Sus scrofa ALDH3B1 (Aldehyde dehydrogenase)

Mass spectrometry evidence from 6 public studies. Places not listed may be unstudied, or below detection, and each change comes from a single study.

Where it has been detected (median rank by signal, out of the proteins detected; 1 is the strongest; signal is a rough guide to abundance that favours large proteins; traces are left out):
• pancreatic ductal organoids  no. 1900 of 8300 (1 study)
• caudate nucleus  no. 1500 of 5100 (1 study)
• anterior pituitary cells  no. 1900 of 6400 (1 study)
• lung  no. 1600 of 4200 (2 studies, 1300 to 1900)
• lung  no. 2100 of 4600 (1 study)
• cerebral cortex  no. 2700 of 4600 (1 study)